**Glutathione synthetase (Gss), Rattus norvegicus**

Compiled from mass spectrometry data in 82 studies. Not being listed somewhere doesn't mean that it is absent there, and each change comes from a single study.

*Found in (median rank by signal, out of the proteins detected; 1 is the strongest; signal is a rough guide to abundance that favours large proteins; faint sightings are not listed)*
kidney	#200 of 4000 (6 studies, 88 to 410)
urine	#220 of 1900 (1 study)
C6 cells	#330 of 1300 (1 study)
INS-1 832/13 cells	#530 of 3200 (1 study)
plantaris muscle	#320 of 1100 (1 study)
cultured neuronal cells	#760 of 6300 (1 study)
kidney tubules	#740 of 5900 (1 study)
NR8383 cells	#600 of 3700 (2 studies, 430 to 780)
liver	#580 of 3300 (13 studies, middle half 480 to 690)
PC12 cells	#660 of 3600 (3 studies, 530 to 1900)
liver microtissues	#360 of 880 (1 study)
NR8383 macrophages	#450 of 1300 (1 study)
spinal cord	#940 of 5500 (4 studies, 300 to 1300)
cerebrospinal fluid	#410 of 990 (1 study)
cardiomyocytes	#780 of 3500 (4 studies, 660 to 1800)
INS-1 cells	#980 of 5000 (1 study)
neurointermediate lobe of pituitary	#1300 of 7400 (2 studies, 940 to 1600)
colon	#650 of 1800 (1 study)
cardiac fibroblasts	#820 of 2800 (1 study)
skin	#460 of 780 (1 study)
bronchoalveolar lavage fluid	#540 of 1100 (1 study)
trigeminal ganglion	#1200 of 4800 (1 study)
right atrium	#1300 of 5700 (1 study)
oligodendrocyte precursor cells	#1000 of 3400 (1 study)
glomerulus	#1400 of 6200 (1 study)
thymus	#1100 of 3800 (1 study)
astrocytes	#1100 of 3700 (1 study)
left atrium	#1400 of 5600 (1 study)
skeletal muscle	#1100 of 3400 (1 study)
submandibular gland	#1300 of 4700 (1 study)
lateral septum	#1200 of 3800 (1 study)
primary hepatocytes	#910 of 2200 (1 study)
prostate	#1200 of 3900 (1 study)
right ventricle	#1500 of 5300 (1 study)
lung	#1500 of 5100 (3 studies, 1300 to 1800)
bone marrow mesenchymal stromal cells	#1800 of 7300 (1 study)
ependymal cells	#700 of 1100 (1 study)
left ventricle	#1600 of 5400 (1 study)
testis	#1200 of 3000 (4 studies, 1100 to 1500)
heart	#1500 of 4200 (7 studies, 880 to 3200)
Sertoli cells	#1500 of 4400 (1 study)
spleen	#1300 of 2600 (1 study)
hippocampus	#1900 of 5200 (6 studies, 1000 to 2900)
medial prefrontal cortex	#1800 of 4500 (1 study)
spermatids	#1800 of 4200 (1 study)
spermatocytes	#1800 of 4300 (1 study)
frontal cortex	#2100 of 5800 (2 studies, 1900 to 2400)
nucleus accumbens	#2300 of 5900 (2 studies, 1500 to 3100)
cardiomyocyte-neuron co-culture	#1500 of 2500 (1 study)
primitive heart tube	#2500 of 7100 (1 study)
cortical neurons	#2200 of 4700 (1 study)
brain	#1700 of 2800 (3 studies, 1200 to 2300)
RCS cells	#1900 of 3400 (1 study)
heart left ventricle	#1900 of 3400 (3 studies, 1200 to 2000)
ovary	#1600 of 2400 (1 study)
atrial cardiomyocytes	#2300 of 4400 (1 study)
heart primordium	#3000 of 7200 (1 study)
INS-1E cells	#2900 of 6300 (2 studies, 1100 to 4700)
cerebellar white matter	#3200 of 4900 (1 study)

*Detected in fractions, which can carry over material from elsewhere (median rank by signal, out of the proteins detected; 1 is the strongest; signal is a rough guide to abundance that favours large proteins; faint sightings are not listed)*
juxtamedullary renal cortex, depleted of abundant proteins	#120 of 1500 (1 study)
urine, extracellular vesicles	#89 of 410 (1 study)
outer renal cortex, depleted of abundant proteins	#190 of 1500 (1 study)
liver, microsomes	#1000 of 5400 (1 study)
INS-1E cells, cytoplasm	#1500 of 6800 (1 study)

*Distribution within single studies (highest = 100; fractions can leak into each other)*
kidney 100, liver 19, testis 5, spleen 4, down to skeletal muscle 2
kidney 100, testis 5, skeletal muscle 5, lung 4
kidney 100, liver 51, testis 29, brain 19
fractions of INS-1E cells: cytoplasm 100, whole 15, membranes 2, nucleus 2

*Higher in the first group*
ZSF1 obese HFpEF vs WKY control — liver of rats — 1.9-fold (n=5)
ATG5 knockout vs wild type — rat PC12 cells (total cell lysate) — 1.5-fold (n=3)

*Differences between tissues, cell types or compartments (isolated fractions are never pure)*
brain vs liver — Rattus norvegicus — 2.7-fold lower (n=3)
cytoplasm vs total lysate — Rattus norvegicus INS-1E cells — 4.7-fold higher (n=3)
membrane fraction vs total lysate — Rattus norvegicus INS-1E cells — 11-fold lower (n=3)
nucleus vs total lysate — Rattus norvegicus INS-1E cells — 9.9-fold lower (n=3)
kidney vs lung — Rattus norvegicus — 35-fold higher (n=8, technical repeats)
kidney vs liver — Rattus norvegicus — 1.9-fold higher (n=3)
tubules vs glomeruli, after ex vivo perifusion — Rattus norvegicus — 3.8-fold higher (n=3)
liver vs brain — Rattus norvegicus — 5.4-fold higher (n=8, technical repeats)
lung vs kidney — Rattus norvegicus — 27-fold lower (n=4)
leg muscle vs kidney — Rattus norvegicus — 20-fold lower (n=4)
testis vs liver, both fresh frozen — Rattus norvegicus — 3.2-fold lower (n=4)
testis vs kidney — Rattus norvegicus — 20-fold lower (n=4)
testis vs liver — Rattus norvegicus — 1.8-fold lower (n=3)